**Histone deacetylase 1 (HDAC1) in Oryza sativa**

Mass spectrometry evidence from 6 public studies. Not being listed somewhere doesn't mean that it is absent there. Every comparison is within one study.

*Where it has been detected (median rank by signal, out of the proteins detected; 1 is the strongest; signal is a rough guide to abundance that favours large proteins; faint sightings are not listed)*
leaf (Oryza sativa with Magnaporthe oryzae)	rank 1300 of 2300 (1 study)
leaf	rank 2600 of 6200 (5 studies, 960 to 3700)
shoot	rank 2600 of 4300 (1 study)

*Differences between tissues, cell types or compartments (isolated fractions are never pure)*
Oryza sativa | seed vs leaf | 2x lower (n=3)